## C17H12.8 CUB-like domain-containing protein, Caenorhabditis elegans

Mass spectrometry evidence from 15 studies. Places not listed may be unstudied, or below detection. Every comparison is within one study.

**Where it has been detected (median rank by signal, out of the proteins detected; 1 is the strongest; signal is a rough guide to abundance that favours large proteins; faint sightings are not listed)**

whole body; #1400 of 5100 (4 studies, 480 to 1900)
intestine; #1100 of 2100 (1 study)
L4 larva; #2800 of 6000 (1 study)
larva; #2100 of 3300 (1 study)
whole animal; #2900 of 4300 (3 studies, 1500 to 3200)

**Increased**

single whole adult Caenorhabditis elegans worms | adult day 10 vs adult day 1 | 1.7× (n=10)
whole L1 larvae of Caenorhabditis elegans (wild type N2) | UV-B (60 mJ/cm2, 6 h) vs mock treatment | 11× (n=5)
whole L1 larvae of Caenorhabditis elegans lin-52(n771) mutants | UV-B (60 mJ/cm2, 6 h) vs mock treatment | 11× (n=5)
whole daf-2(e1370) mutant Caenorhabditis elegans larvae | L3 larvae (exiting dauer) vs dauer larvae | quantified only in L3 larva (n=3)
insoluble protein aggregates from Caenorhabditis elegans | day 6 vs day 0, wild type | 5.1× (n=3)
whole adult Caenorhabditis elegans worms fed E. coli HT115 | adult day 12 vs adult day 2, both control RNAi | 1.9× (n=5)

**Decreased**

whole L1 larvae of Caenorhabditis elegans | lin-52(n771) mutant vs wild type, both mock-treated | 1.6× (n=5)
whole Caenorhabditis elegans worms | ufd-3 mutant vs wild type | 2.6× (n=3)
whole adult C. elegans worms | day 5 vs day 1 of adulthood, wild type | 2.8× (n=4)
whole adult C. elegans worms | day 15 vs day 1 of adulthood, wild type | 4.1× (n=4)
whole adult Caenorhabditis elegans worms fed E. coli HT115 | tif-1A RNAi vs control RNAi at adult day 12 | 1.7× (n=5)
whole 4-day-old adult Caenorhabditis elegans EG1285 unc-47p::GFP GABAergic reporter worms | 200 µg/mL silica nanoparticles vs water mock control | 1.8× (n=6)

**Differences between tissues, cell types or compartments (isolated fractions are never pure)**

Caenorhabditis elegans | gonad vs intestine, single-worm tissue | 11× lower (n=6)